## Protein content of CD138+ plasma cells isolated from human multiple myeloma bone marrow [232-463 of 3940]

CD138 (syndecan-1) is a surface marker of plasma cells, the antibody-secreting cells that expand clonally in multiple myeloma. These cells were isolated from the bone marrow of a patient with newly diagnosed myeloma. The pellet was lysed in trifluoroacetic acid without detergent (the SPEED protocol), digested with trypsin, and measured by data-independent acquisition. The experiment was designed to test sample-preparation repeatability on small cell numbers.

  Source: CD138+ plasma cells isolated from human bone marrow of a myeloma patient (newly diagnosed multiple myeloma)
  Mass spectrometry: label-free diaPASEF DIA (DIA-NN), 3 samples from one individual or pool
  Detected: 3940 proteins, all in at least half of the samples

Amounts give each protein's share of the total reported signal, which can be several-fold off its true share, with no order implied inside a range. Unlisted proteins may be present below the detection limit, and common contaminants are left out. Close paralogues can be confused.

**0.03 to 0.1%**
symbol	protein name
ABHD14B	Putative protein-lysine deacylase ABHD14B
ACADM	Medium-chain specific acyl-CoA dehydrogenase, mitochondrial
ADRM1	Proteasomal ubiquitin receptor ADRM1
ALDH1L2	Mitochondrial 10-formyltetrahydrofolate dehydrogenase
ANP32B	Acidic leucine-rich nuclear phosphoprotein 32 family member B
ANXA5	Annexin A5
APEX1	DNA repair nuclease/redox regulator APEX1
ARCN1	Coatomer subunit delta
ATOX1	Copper transport protein ATOX1
ATP5F1D	ATP synthase F(1) complex subunit delta, mitochondrial
ATP5IF1	ATPase inhibitor, mitochondrial
ATP5MG	ATP synthase F(0) complex subunit g, mitochondrial
ATP5MK	ATP synthase F(0) complex subunit k, mitochondrial
ATP5PB	ATP synthase peripheral stalk subunit b, mitochondrial
ATP5PF	ATP synthase peripheral stalk subunit F6, mitochondrial
ATP5PO	ATP synthase peripheral stalk subunit OSCP, mitochondrial
BCAP31	B-cell receptor-associated protein 31
BLVRB	Flavin reductase (NADPH)
BOLA2	BolA-like protein 2
CALM1	Calmodulin-1
CAND1	Cullin-associated NEDD8-dissociated protein 1
CAPG	Macrophage-capping protein
CCDC47	PAT complex subunit CCDC47
CCT6A	T-complex protein 1 subunit zeta
CD38	ADP-ribosyl cyclase/cyclic ADP-ribose hydrolase 1
CD59	CD59 glycoprotein
CDK5RAP2	CDK5 regulatory subunit-associated protein 2
CDV3	Protein CDV3 homolog
CHCHD3	MICOS complex subunit MIC19
CHID1	Chitinase domain-containing protein 1
CLIC1	Chloride intracellular channel protein 1
CNBP	CCHC-type zinc finger nucleic acid binding protein
CNDP2	Cytosolic non-specific dipeptidase
CNPY2	Protein canopy homolog 2
COPA	Coatomer subunit alpha
COPB1	Coatomer subunit beta
COX4I1	Cytochrome c oxidase subunit 4 isoform 1, mitochondrial
COX5A	Cytochrome c oxidase subunit 5A, mitochondrial
COX6C	Cytochrome c oxidase subunit 6C
CTSB	Cathepsin B
CTSD	Cathepsin D
CUTA	Protein CutA
DAZAP1	DAZ-associated protein 1
DDOST	Dolichyl-diphosphooligosaccharide--protein glycosyltransferase 48 kDa subunit
DDT	D-dopachrome decarboxylase
DDX39B	Spliceosome RNA helicase DDX39B
DECR1	2,4-dienoyl-CoA reductase [(3E)-enoyl-CoA-producing], mitochondrial
DHX9	ATP-dependent RNA helicase A
DKC1	H/ACA ribonucleoprotein complex subunit DKC1
DLD	Dihydrolipoyl dehydrogenase, mitochondrial
DNAJC1	DnaJ homolog subfamily C member 1
DNPH1	5-hydroxymethyl-dUMP N-hydrolase
ECH1	Delta(3,5)-Delta(2,4)-dienoyl-CoA isomerase, mitochondrial
ECHS1	Enoyl-CoA hydratase, mitochondrial
EEF1B2	Elongation factor 1-beta
EIF1AX	Eukaryotic translation initiation factor 1A, X-chromosomal
EIF2S3	Eukaryotic translation initiation factor 2 subunit 3
EIF4A1	Eukaryotic initiation factor 4A-I
EIF4A2	Eukaryotic initiation factor 4A-II
EIF5	Eukaryotic translation initiation factor 5
EML4	Echinoderm microtubule-associated protein-like 4
EPRS1	Bifunctional glutamate/proline--tRNA ligase
ERGIC1	Endoplasmic reticulum-Golgi intermediate compartment protein 1
ERGIC3	Endoplasmic reticulum-Golgi intermediate compartment protein 3
ERH	Enhancer of rudimentary homolog
FH	Fumarate hydratase, mitochondrial
GARS1	Glycine--tRNA ligase
GATD3	Glutamine amidotransferase-like class 1 domain-containing protein 3, mitochondrial
GDI2	Rab GDP dissociation inhibitor beta
GLUD1	Glutamate dehydrogenase 1, mitochondrial
GORASP2	Golgi reassembly-stacking protein 2
GRHPR	Glyoxylate reductase/hydroxypyruvate reductase
GRN	Progranulin
HADH	Hydroxyacyl-coenzyme A dehydrogenase, mitochondrial
HADHA	Trifunctional enzyme subunit alpha, mitochondrial
HADHB	Trifunctional enzyme subunit beta, mitochondrial
HDDC3	Guanosine-3',5'-bis(diphosphate) 3'-pyrophosphohydrolase MESH1
HDLBP	Vigilin
HINT1	Adenosine 5'-monophosphoramidase HINT1
HINT2	Adenosine 5'-monophosphoramidase HINT2
HLA-B	HLA class I histocompatibility antigen, B alpha chain
HMGN2	Non-histone chromosomal protein HMG-17
HNRNPA3	Heterogeneous nuclear ribonucleoprotein A3
HNRNPDL	Heterogeneous nuclear ribonucleoprotein D-like
HNRNPL	Heterogeneous nuclear ribonucleoprotein L
HNRNPM	Heterogeneous nuclear ribonucleoprotein M
HNRNPR	Heterogeneous nuclear ribonucleoprotein R
HNRNPU	Heterogeneous nuclear ribonucleoprotein U
HP1BP3	Heterochromatin protein 1-binding protein 3
HSD17B10	3-hydroxyacyl-CoA dehydrogenase type-2
HSD17B4	Peroxisomal multifunctional enzyme type 2
HSP90AA1	Heat shock protein HSP 90-alpha
HSPA1L	Heat shock 70 kDa protein 1-like
HSPB1	Heat shock protein beta-1
IDH3A	Isocitrate dehydrogenase [NAD] subunit alpha, mitochondrial
IGKC	Immunoglobulin kappa constant
ILF3	Interleukin enhancer-binding factor 3
IMMT	MICOS complex subunit MIC60
IMPDH2	Inosine-5'-monophosphate dehydrogenase 2
KHDRBS1	KH domain-containing, RNA-binding, signal transduction-associated protein 1
LAMP2	Lysosome-associated membrane glycoprotein 2
LAP3	Cytosol aminopeptidase
LMNA	Prelamin-A/C
LMNB1	Lamin-B1
LRBA	Lipopolysaccharide-responsive and beige-like anchor protein
LYZ	Lysozyme C
MACROH2A1	Core histone macro-H2A.1
MAGT1	Dolichyl-diphosphooligosaccharide--protein glycosyltransferase subunit MAGT1
MANF	Mesencephalic astrocyte-derived neurotrophic factor
MARS1	Methionine--tRNA ligase, cytoplasmic
MATR3	Matrin-3
MRPL12	Large ribosomal subunit protein bL12m
MRPL15	Large ribosomal subunit protein uL15m
MT-ATP8	ATP synthase F(0) complex subunit 8
MTDH	Protein LYRIC
MYH9	Myosin-9
NAP1L4	Nucleosome assembly protein 1-like 4
NARS1	Asparagine--tRNA ligase, cytoplasmic
NDUFA13	NADH dehydrogenase [ubiquinone] 1 alpha subcomplex subunit 13
NDUFA9	NADH dehydrogenase [ubiquinone] 1 alpha subcomplex subunit 9, mitochondrial
NDUFB9	NADH dehydrogenase [ubiquinone] 1 beta subcomplex subunit 9
NEDD8	Ubiquitin-like protein NEDD8
NIPSNAP2	Protein NipSnap homolog 2
NME2	Nucleoside diphosphate kinase B
NNT	NAD(P) transhydrogenase, mitochondrial
NOMO1	BOS complex subunit NOMO1
NONO	Non-POU domain-containing octamer-binding protein
NOP56	Nucleolar protein 56
OGDH	2-oxoglutarate dehydrogenase complex component E1
PA2G4	Proliferation-associated protein 2G4
PABPC4	Polyadenylate-binding protein 4
PCBP1	Poly(rC)-binding protein 1
PDHA1	Pyruvate dehydrogenase E1 component subunit alpha, somatic form, mitochondrial
PDHB	Pyruvate dehydrogenase E1 component subunit beta, mitochondrial
PDK1	[Pyruvate dehydrogenase (acetyl-transferring)] kinase isozyme 1, mitochondrial
PEBP1	Phosphatidylethanolamine-binding protein 1
PF4	Platelet factor 4
PGRMC2	Membrane-associated progesterone receptor component 2
PHB1	Prohibitin 1
PHB2	Prohibitin-2
PHPT1	14 kDa phosphohistidine phosphatase
PKM	Pyruvate kinase PKM
PRDX5	Peroxiredoxin-5, mitochondrial
PRDX6	Peroxiredoxin-6
PRTN3	Myeloblastin
PTBP2	Polypyrimidine tract-binding protein 2
PTGES3	Prostaglandin E synthase 3
PURA	Transcriptional activator protein Pur-alpha
RAB1B	Ras-related protein Rab-1B
RAC2	Ras-related C3 botulinum toxin substrate 2
RAN	GTP-binding nuclear protein Ran
RCN1	Reticulocalbin-1
RNASE3	Eosinophil cationic protein
RPL10	Large ribosomal subunit protein uL16
RPL18A	Large ribosomal subunit protein eL20
RPL19	Large ribosomal subunit protein eL19
RPL21	Large ribosomal subunit protein eL21
RPL23A	Large ribosomal subunit protein uL23
RPL24	Large ribosomal subunit protein eL24
RPL26	Large ribosomal subunit protein uL24
RPL27	Large ribosomal subunit protein eL27
RPL31	Large ribosomal subunit protein eL31
RPL34	Large ribosomal subunit protein eL34
RPL35A	Large ribosomal subunit protein eL33
RPL36	Large ribosomal subunit protein eL36
RPL7	Large ribosomal subunit protein uL30
RPL8	Large ribosomal subunit protein uL2
RPL9	Large ribosomal subunit protein uL6
RPS14	Small ribosomal subunit protein uS11
RPS2	Small ribosomal subunit protein uS5
RPS25	Small ribosomal subunit protein eS25
RPS28	Small ribosomal subunit protein eS28
RPS3	Small ribosomal subunit protein uS3
RPS5	Small ribosomal subunit protein uS7
RPS6	Small ribosomal subunit protein eS6
RPS9	Small ribosomal subunit protein uS4
S100A11	Protein S100-A11
S100A9	Protein S100-A9
SAR1B	Small COPII coat GTPase SAR1B
SDF2L1	Stromal cell-derived factor 2-like protein 1
SDHA	Succinate dehydrogenase [ubiquinone] flavoprotein subunit, mitochondrial
SDHB	Succinate dehydrogenase [ubiquinone] iron-sulfur subunit, mitochondrial
SEC23B	Protein transport protein Sec23B
SEC31A	Protein transport protein Sec31A
SEC61B	Protein transport protein Sec61 subunit beta
SEL1L	Protein sel-1 homolog 1
SERBP1	SERPINE1 mRNA-binding protein 1
SERPINB1	Leukocyte elastase inhibitor
SFPQ	Splicing factor, proline- and glutamine-rich
SH3BGRL3	SH3 domain-binding glutamic acid-rich-like protein 3
SLC25A3	Solute carrier family 25 member 3
SLC25A5	ADP/ATP translocase 2
SNRPD2	Small nuclear ribonucleoprotein Sm D2
SNRPGP15	Putative small nuclear ribonucleoprotein G-like protein 15
SOD2	Superoxide dismutase [Mn], mitochondrial
SPTAN1	Spectrin alpha chain, non-erythrocytic 1
SPTBN1	Spectrin beta chain, non-erythrocytic 1
SRI	Sorcin
SRP14	Signal recognition particle 14 kDa protein
SRP9	Signal recognition particle 9 kDa protein
SRPRB	Signal recognition particle receptor subunit beta
SRSF1	Serine/arginine-rich splicing factor 1
SRSF3	Serine/arginine-rich splicing factor 3
SRSF7	Serine/arginine-rich splicing factor 7
SSB	Lupus La protein
SSR4	Translocon-associated protein subunit delta
STIP1	Stress-induced-phosphoprotein 1
STT3B	Dolichyl-diphosphooligosaccharide--protein glycosyltransferase subunit STT3B
TAPBP	Tapasin
TECR	Very-long-chain enoyl-CoA reductase
TIMM9	Mitochondrial import inner membrane translocase subunit Tim9
TM9SF3	Transmembrane 9 superfamily member 3
TMED7	Transmembrane emp24 domain-containing protein 7
TMED9	Transmembrane emp24 domain-containing protein 9
TMEM109	Voltage-gated monoatomic cation channel TMEM109
TMT1A	Thiol S-methyltransferase TMT1A
TOP1	DNA topoisomerase 1
TPM4	Tropomyosin alpha-4 chain
TPT1	Translationally-controlled tumor protein
TRA2B	Transformer-2 protein homolog beta
TUBB4B	Tubulin beta-4B chain
TXNDC12	Thioredoxin domain-containing protein 12
U2AF1	Splicing factor U2AF 35 kDa subunit
UBA1	Ubiquitin-like modifier-activating enzyme 1
UBE2J1	Ubiquitin-conjugating enzyme E2 J1
UCHL1	Ubiquitin carboxyl-terminal hydrolase isozyme L1
UFC1	Ubiquitin-fold modifier-conjugating enzyme 1
UQCRB	Cytochrome b-c1 complex subunit 7
VARS1	Valine--tRNA ligase
WARS1	Tryptophan--tRNA ligase, cytoplasmic
XRCC5	X-ray repair cross-complementing protein 5
YWHAB	14-3-3 protein beta/alpha